== Whole-cell proteome of human HEK293T cells, eIF2D-deficient and control lines combined [1-266 of 7207] ==

Human HEK293T cells, an embryonic kidney-derived line carrying the SV40 large T antigen, were analysed as whole-cell lysates by data-independent acquisition mass spectrometry. The study compared cells lacking eIF2D with control cells. eIF2D is a non-canonical translation factor that helps recycle ribosomes after termination and can take part in translation reinitiation. This page pools both genotypes to show overall protein abundance in these cells.

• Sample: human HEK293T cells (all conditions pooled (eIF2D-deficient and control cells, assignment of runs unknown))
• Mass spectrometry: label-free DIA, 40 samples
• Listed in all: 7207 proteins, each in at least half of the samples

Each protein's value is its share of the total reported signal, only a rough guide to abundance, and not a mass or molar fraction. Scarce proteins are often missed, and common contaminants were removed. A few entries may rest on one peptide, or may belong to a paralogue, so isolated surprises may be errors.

1. Histone H4 (H4C1): 8.6%
2. Histone H1.4 (H1-4/H1-3/H1-2): 2.7%
3. Heat shock protein HSP 90-alpha (HSP90AA1/HSP90AB1): 1.4%
4. Glyceraldehyde-3-phosphate dehydrogenase (GAPDH): 1.2%
5. Macrophage migration inhibitory factor (MIF): 1%
6. Heterogeneous nuclear ribonucleoproteins A2/B1 (HNRNPA2B1): 1%
7. Heat shock cognate 71 kDa protein (HSPA8): 0.89%
8. Heat shock protein HSP 90-beta (HSP90AB1): 0.83%
9. Actin, cytoplasmic 2 (ACTG1): 0.76%
10. Tubulin alpha-1C chain (TUBA1C): 0.73%
11. Heterogeneous nuclear ribonucleoprotein K (HNRNPK): 0.69%
12. Heterogeneous nuclear ribonucleoprotein A1 (HNRNPA1): 0.56%
13. Ubiquitin-ribosomal protein eS31 fusion protein (RPS27A): 0.55%
14. 14-3-3 protein theta (YWHAQ/YWHAB/SFN/…): 0.54%
15. 60 kDa heat shock protein, mitochondrial (HSPD1): 0.51%
16. Large ribosomal subunit protein P2 (RPLP2): 0.5%
17. Alpha-enolase (ENO1): 0.46%
18. Elongation factor 2 (EEF2): 0.42%
19. Peptidyl-prolyl cis-trans isomerase A (PPIA): 0.37%
20. L-lactate dehydrogenase A chain (LDHA/LDHB/LDHC): 0.37%
21. Eukaryotic initiation factor 4A-I (EIF4A1/EIF4A2): 0.36%
22. Small ribosomal subunit protein eS6 (RPS6): 0.36%
23. Endoplasmic reticulum chaperone BiP (HSPA5/HSPA8/HSPA1L/…): 0.34%
24. Heat shock 70 kDa protein 1A (HSPA1A/HSPA1B): 0.34%
25. Vimentin (VIM): 0.33%
26. Small ribosomal subunit protein uS3 (RPS3): 0.33%
27. Small ribosomal subunit protein RACK1 (RACK1): 0.32%
28. Small nuclear ribonucleoprotein E (SNRPE): 0.31%
29. Tubulin alpha-4A chain (TUBA4A/TUBA1C): 0.3%
30. Tubulin beta-4A chain (TUBB4A/TUBB/TUBB4B/…): 0.29%
31. Histone H2A.Z (H2AZ1/H2AZ2): 0.29%
32. Elongation factor 1-alpha 1 (EEF1A1/EEF1A1P5): 0.29%
33. Creatine kinase B-type (CKB): 0.28%
34. Malate dehydrogenase, mitochondrial (MDH2): 0.28%
35. ADP/ATP translocase 2 (SLC25A5/SLC25A4/SLC25A6): 0.28%
36. Fructose-bisphosphate aldolase A (ALDOA): 0.28%
37. 14-3-3 protein epsilon (YWHAE): 0.27%
38. Probable ATP-dependent RNA helicase DDX5 (DDX5/DDX17): 0.27%
39. Poly(rC)-binding protein 2 (PCBP2): 0.26%
40. Large ribosomal subunit protein eL14 (RPL14): 0.25%
41. Peroxiredoxin-6 (PRDX6): 0.24%
42. ATP-dependent RNA helicase DDX39A (DDX39A/DDX39B): 0.24%
43. Large ribosomal subunit protein uL23 (RPL23A): 0.24%
44. Small ribosomal subunit protein eS25 (RPS25): 0.23%
45. ATP-dependent RNA helicase DDX3X (DDX3X/DDX5/DDX17): 0.23%
46. GTP-binding nuclear protein Ran (RAN): 0.23%
47. Large ribosomal subunit protein eL13 (RPL13): 0.22%
48. Large ribosomal subunit protein eL18 (RPL18): 0.22%
49. Stress-70 protein, mitochondrial (HSPA9): 0.22%
50. Ras-related protein Rab-13 (RAB13/RAB15/RAB8A/…): 0.22%
51. Nucleolin (NCL): 0.22%
52. Large ribosomal subunit protein uL4 (RPL4): 0.22%
53. Serine/arginine-rich splicing factor 3 (SRSF3): 0.22%
54. Triosephosphate isomerase (TPI1): 0.22%
55. ATP synthase F(1) complex subunit beta, mitochondrial (ATP5F1B): 0.22%
56. Small ribosomal subunit protein uS4 (RPS9): 0.22%
57. Thioredoxin-dependent peroxide reductase, mitochondrial (PRDX3): 0.22%
58. Small ribosomal subunit protein uS13 (RPS18): 0.21%
59. Profilin-1 (PFN1): 0.21%
60. L-lactate dehydrogenase B chain (LDHB): 0.21%
61. Heterogeneous nuclear ribonucleoprotein D0 (HNRNPD): 0.21%
62. Nucleophosmin (NPM1): 0.21%
63. Large ribosomal subunit protein uL30 (RPL7): 0.2%
64. Small ribosomal subunit protein uS15 (RPS13): 0.2%
65. Importin subunit alpha-1 (KPNA2): 0.2%
66. Heterogeneous nuclear ribonucleoprotein M (HNRNPM): 0.2%
67. Large ribosomal subunit protein uL15 (RPL27A): 0.2%
68. Large ribosomal subunit protein uL13 (RPL13A): 0.19%
69. Tubulin beta chain (TUBB/TUBB3/TUBB2A/…): 0.19%
70. Small ribosomal subunit protein uS9 (RPS16): 0.19%
71. Large ribosomal subunit protein eL6 (RPL6): 0.19%
72. Elongation factor 1-gamma (EEF1G): 0.18%
73. Heterogeneous nuclear ribonucleoprotein A3 (HNRNPA3): 0.18%
74. Elongation factor 1-beta (EEF1B2): 0.18%
75. Large ribosomal subunit protein eL30 (RPL30): 0.18%
76. rRNA 2'-O-methyltransferase fibrillarin (FBL): 0.18%
77. ATP synthase F(1) complex subunit alpha, mitochondrial (ATP5F1A): 0.18%
78. Malate dehydrogenase, cytoplasmic (MDH1): 0.18%
79. Large ribosomal subunit protein eL8 (RPL7A): 0.17%
80. Small ribosomal subunit protein uS11 (RPS14): 0.17%
81. Pyruvate kinase PKM (PKM): 0.17%
82. Endoplasmin (HSP90B1): 0.17%
83. Poly [ADP-ribose] polymerase 1 (PARP1): 0.17%
84. Large ribosomal subunit protein uL5 (RPL11): 0.17%
85. Cofilin-1 (CFL1/CFL2): 0.17%
86. Small nuclear ribonucleoprotein Sm D3 (SNRPD3): 0.17%
87. Heterogeneous nuclear ribonucleoproteins C1/C2 (HNRNPC): 0.17%
88. Cytochrome c oxidase subunit 4 isoform 1, mitochondrial (COX4I1): 0.17%
89. 14-3-3 protein zeta/delta (YWHAZ): 0.16%
90. T-complex protein 1 subunit eta (CCT7): 0.16%
91. Far upstream element-binding protein 2 (KHSRP): 0.16%
92. Ran-specific GTPase-activating protein (RANBP1): 0.16%
93. Eukaryotic translation initiation factor 5A-1 (EIF5A): 0.16%
94. Heterogeneous nuclear ribonucleoprotein U (HNRNPU): 0.16%
95. Large ribosomal subunit protein uL4m (MRPL4): 0.16%
96. Thioredoxin (TXN): 0.16%
97. Large ribosomal subunit protein eL24 (RPL24): 0.16%
98. Ras-related protein Rab-3D (RAB3D/RAB3A/RAB3B/…): 0.15%
99. Histone H2B type 1-J (H2BC11/H2BC17/H2BC3/…): 0.15%
100. Polyadenylate-binding protein 1 (PABPC1): 0.15%
101. Leucine-rich repeat-containing protein 59 (LRRC59): 0.15%
102. Large ribosomal subunit protein eL22 (RPL22): 0.15%
103. Prohibitin-2 (PHB2): 0.15%
104. Putative nucleoside diphosphate kinase (NME2P1/NME1): 0.15%
105. Large ribosomal subunit protein uL24 (RPL26/RPL26L1): 0.15%
106. Histone H2B type 1-K (H2BC12/H2BC11/H2BC17/…): 0.15%
107. Small ribosomal subunit protein eS19 (RPS19): 0.15%
108. Serine/arginine-rich splicing factor 7 (SRSF7): 0.14%
109. Small ribosomal subunit protein uS5 (RPS2): 0.14%
110. Small ribosomal subunit protein eS10 (RPS10): 0.14%
111. Nucleolar RNA helicase 2 (DDX21): 0.14%
112. Phosphatidylethanolamine-binding protein 1 (PEBP1): 0.14%
113. Prohibitin 1 (PHB1): 0.14%
114. Large ribosomal subunit protein eL15 (RPL15): 0.14%
115. Elongation factor 1-alpha 2 (EEF1A2): 0.14%
116. ATP-dependent RNA helicase A (DHX9): 0.14%
117. T-complex protein 1 subunit gamma (CCT3): 0.14%
118. Non-selective voltage-gated ion channel VDAC1 (VDAC1): 0.14%
119. ADP-ribosylation factor 4 (ARF4/ARF3/ARF1/…): 0.14%
120. Lactoylglutathione lyase (GLO1): 0.13%
121. X-ray repair cross-complementing protein 6 (XRCC6): 0.13%
122. Small ribosomal subunit protein uS2 (RPSA): 0.13%
123. Heterogeneous nuclear ribonucleoprotein A/B (HNRNPAB): 0.13%
124. Enhancer of rudimentary homolog (ERH): 0.13%
125. Large ribosomal subunit protein eL34 (RPL34): 0.13%
126. T-complex protein 1 subunit beta (CCT2): 0.13%
127. Fatty acid synthase (FASN): 0.13%
128. Phosphoglycerate mutase 1 (PGAM1): 0.13%
129. Calreticulin (CALR): 0.13%
130. Peroxiredoxin-1 (PRDX1): 0.12%
131. Box C/D snoRNA protein 1 (ZNHIT6): 0.12%
132. Membrane-associated progesterone receptor component 1 (PGRMC1): 0.12%
133. Heterogeneous nuclear ribonucleoprotein Q (SYNCRIP): 0.12%
134. Neurofilament light polypeptide (NEFL/NEFM/VIM/…): 0.12%
135. Proliferation-associated protein 2G4 (PA2G4): 0.12%
136. Interleukin enhancer-binding factor 3 (ILF3): 0.12%
137. Large ribosomal subunit protein uL10 (RPLP0): 0.12%
138. Beta-actin-like protein 2 (ACTBL2): 0.12%
139. Serine/arginine-rich splicing factor 1 (SRSF1): 0.12%
140. T-complex protein 1 subunit delta (CCT4): 0.12%
141. Transgelin-2 (TAGLN2): 0.12%
142. Splicing factor U2AF 65 kDa subunit (U2AF2): 0.12%
143. RNA-binding protein FUS (FUS/TAF15): 0.11%
144. Small ribosomal subunit protein uS8 (RPS15A): 0.11%
145. Small ribosomal subunit protein uS12 (RPS23): 0.11%
146. Stress-induced-phosphoprotein 1 (STIP1): 0.11%
147. Protein disulfide-isomerase A6 (PDIA6): 0.11%
148. T-complex protein 1 subunit theta (CCT8): 0.11%
149. Nucleoside diphosphate kinase A (NME1): 0.11%
150. Clathrin heavy chain 1 (CLTC): 0.11%
151. Large ribosomal subunit protein eL28 (RPL28): 0.11%
152. X-ray repair cross-complementing protein 5 (XRCC5): 0.11%
153. Heterogeneous nuclear ribonucleoprotein H (HNRNPH1): 0.11%
154. Serine/arginine repetitive matrix protein 2 (SRRM2): 0.11%
155. Large ribosomal subunit protein uL22 (RPL17): 0.11%
156. Heterogeneous nuclear ribonucleoprotein R (HNRNPR): 0.1%
157. Protein disulfide-isomerase A3 (PDIA3): 0.1%
158. Polypyrimidine tract-binding protein 1 (PTBP1): 0.1%
159. Protein disulfide-isomerase A4 (PDIA4): 0.1%
160. Small ribosomal subunit protein uS7 (RPS5): 0.1%
161. Elongation factor Tu, mitochondrial (TUFM): 0.1%
162. RNA-binding motif protein, X chromosome (RBMX/RBMXL1): 0.1%
163. Glucose-6-phosphate isomerase (GPI): 0.099%
164. Calnexin (CANX): 0.098%
165. Carbonic anhydrase 2 (CA2): 0.098%
166. Small ribosomal subunit protein eS8 (RPS8): 0.097%
167. Poly(rC)-binding protein 1 (PCBP1): 0.097%
168. Splicing factor, proline- and glutamine-rich (SFPQ): 0.097%
169. Protein arginine N-methyltransferase 1 (PRMT1): 0.096%
170. Interleukin enhancer-binding factor 2 (ILF2): 0.095%
171. ADP-ribosylation factor 3 (ARF3/ARF1): 0.095%
172. Large ribosomal subunit protein uL6 (RPL9): 0.095%
173. D-dopachrome decarboxylase (DDT): 0.095%
174. Pyruvate dehydrogenase E1 component subunit alpha, somatic form, mitochondrial (PDHA1): 0.095%
175. Large ribosomal subunit protein uL18 (RPL5): 0.095%
176. Leucine-rich PPR motif-containing protein, mitochondrial (LRPPRC): 0.093%
177. Poly(rC)-binding protein 3 (PCBP3/PCBP2): 0.092%
178. Solute carrier family 25 member 3 (SLC25A3): 0.091%
179. Ribosomal L1 domain-containing protein 1 (RSL1D1): 0.09%
180. Activated RNA polymerase II transcriptional coactivator p15 (SUB1): 0.089%
181. Ubiquitin-like modifier-activating enzyme 1 (UBA1): 0.088%
182. Nascent polypeptide-associated complex subunit alpha, muscle-specific form (NACA): 0.087%
183. Small ubiquitin-related modifier 3 (SUMO3/SUMO2/SUMO4): 0.086%
184. Plastin-3 (PLS3/PLS1): 0.086%
185. Large ribosomal subunit protein eL32 (RPL32): 0.086%
186. Complement component 1 Q subcomponent-binding protein, mitochondrial (C1QBP): 0.086%
187. Neutral alpha-glucosidase AB (GANAB): 0.085%
188. Histone-binding protein RBBP4 (RBBP4/RBBP7): 0.085%
189. Large ribosomal subunit protein eL20 (RPL18A): 0.084%
190. Heterogeneous nuclear ribonucleoprotein L (HNRNPL): 0.084%
191. Protein SET (SET): 0.083%
192. Non-selective voltage-gated ion channel VDAC2 (VDAC2): 0.083%
193. Tropomyosin alpha-3 chain (TPM3): 0.083%
194. Aspartate aminotransferase, mitochondrial (GOT2): 0.083%
195. Large ribosomal subunit protein eL36 (RPL36): 0.082%
196. Glutathione S-transferase P (GSTP1): 0.081%
197. Small ribosomal subunit protein eS7 (RPS7): 0.081%
198. 10 kDa heat shock protein, mitochondrial (HSPE1): 0.08%
199. Glutathione reductase, mitochondrial (GSR): 0.08%
200. Adenosylhomocysteinase (AHCY): 0.079%
201. Hexokinase-1 (HK1/HK2): 0.078%
202. Delta-1-pyrroline-5-carboxylate synthase (ALDH18A1): 0.077%
203. FACT complex subunit SSRP1 (SSRP1): 0.077%
204. Large ribosomal subunit protein uL11 (RPL12): 0.077%
205. ELAV-like protein 1 (ELAVL1): 0.077%
206. Heterogeneous nuclear ribonucleoprotein D-like (HNRNPDL): 0.076%
207. Transitional endoplasmic reticulum ATPase (VCP): 0.076%
208. Rho GDP-dissociation inhibitor 1 (ARHGDIA): 0.076%
209. Peroxiredoxin-2 (PRDX2/PRDX1): 0.076%
210. Eukaryotic initiation factor 4A-III (EIF4A3): 0.076%
211. Insulin-like growth factor 2 mRNA-binding protein 3 (IGF2BP3/IGF2BP1/IGF2BP2): 0.076%
212. Hypoxanthine-guanine phosphoribosyltransferase (HPRT1): 0.076%
213. Stathmin (STMN1): 0.074%
214. DNA replication licensing factor MCM5 (MCM5): 0.074%
215. Sodium/potassium-transporting ATPase subunit alpha-1 (ATP1A1/ATP1A3): 0.073%
216. THO complex subunit 4 (ALYREF): 0.073%
217. Creatine kinase U-type, mitochondrial (CKMT1A): 0.071%
218. Basigin (BSG): 0.071%
219. Probable ATP-dependent RNA helicase DDX17 (DDX17): 0.07%
220. Ezrin (EZR/MSN/RDX): 0.07%
221. Nucleolar protein 58 (NOP58): 0.069%
222. Lamina-associated polypeptide 2, isoform alpha (TMPO): 0.069%
223. T-complex protein 1 subunit zeta (CCT6A): 0.069%
224. Small ribosomal subunit protein eS12 (RPS12): 0.068%
225. Protein disulfide-isomerase (P4HB): 0.067%
226. Serine/arginine-rich splicing factor 9 (SRSF9): 0.067%
227. Single-stranded DNA-binding protein, mitochondrial (SSBP1): 0.067%
228. Eukaryotic translation initiation factor 3 subunit C-like protein (EIF3CL/EIF3C): 0.067%
229. Dolichyl-diphosphooligosaccharide--protein glycosyltransferase 48 kDa subunit (DDOST): 0.066%
230. Spermidine synthase (SRM): 0.066%
231. Proliferating cell nuclear antigen (PCNA): 0.065%
232. D-3-phosphoglycerate dehydrogenase (PHGDH): 0.065%
233. F-actin-capping protein subunit beta (CAPZB): 0.065%
234. U1 small nuclear ribonucleoprotein 70 kDa (SNRNP70): 0.064%
235. Transaldolase (TALDO1): 0.064%
236. Y-box-binding protein 1 (YBX1): 0.064%
237. Pre-mRNA-processing factor 19 (PRPF19): 0.063%
238. Mitochondrial import inner membrane translocase subunit Tim13 (TIMM13): 0.063%
239. Glucosidase 2 subunit beta (PRKCSH): 0.063%
240. Voltage-gated monoatomic cation channel TMEM109 (TMEM109): 0.063%
241. Proteasome subunit alpha type-5 (PSMA5): 0.063%
242. Alpha-actinin-4 (ACTN4/ACTN1): 0.063%
243. Small nuclear ribonucleoprotein Sm D2 (SNRPD2): 0.062%
244. Large ribosomal subunit protein uL14 (RPL23): 0.062%
245. Exportin-2 (CSE1L): 0.062%
246. Citrate synthase, mitochondrial (CS): 0.062%
247. Serine hydroxymethyltransferase, mitochondrial (SHMT2): 0.062%
248. Large ribosomal subunit protein eL38 (RPL38): 0.062%
249. Pre-mRNA-processing-splicing factor 8 (PRPF8): 0.061%
250. Electron transfer flavoprotein subunit beta (ETFB): 0.061%
251. RuvB-like 1 (RUVBL1): 0.061%
252. Heat shock 70 kDa protein 4 (HSPA4): 0.061%
253. T-complex protein 1 subunit alpha (TCP1): 0.061%
254. Non-selective voltage-gated ion channel VDAC3 (VDAC3): 0.06%
255. Adenine phosphoribosyltransferase (APRT): 0.06%
256. Ornithine aminotransferase, mitochondrial (OAT): 0.06%
257. Lupus La protein (SSB): 0.06%
258. dCTP pyrophosphatase 1 (DCTPP1): 0.06%
259. Elongation factor 1-delta (EEF1D): 0.06%
260. Eukaryotic translation initiation factor 4H (EIF4H): 0.059%
261. Enoyl-CoA hydratase, mitochondrial (ECHS1): 0.059%
262. Mitochondrial import receptor subunit TOM40 homolog (TOMM40): 0.059%
263. Protein CutA (CUTA): 0.059%
264. Heat shock protein 75 kDa, mitochondrial (TRAP1): 0.059%
265. ADP/ATP translocase 1 (SLC25A4/SLC25A6): 0.059%
266. Staphylococcal nuclease domain-containing protein 1 (SND1): 0.058%

Histones, HSP90 and HSC70 chaperones, glycolytic enzymes such as GAPDH, enolase and aldolase, ribosomal proteins and hnRNPs dominate the top of the list, as expected for a proliferating cultured line. Creatine kinase B and vimentin rank highly, which fits the neuronal-like features often reported for HEK293 cells. Because knockout and control cells are combined, the page cannot show which proteins depend on eIF2D.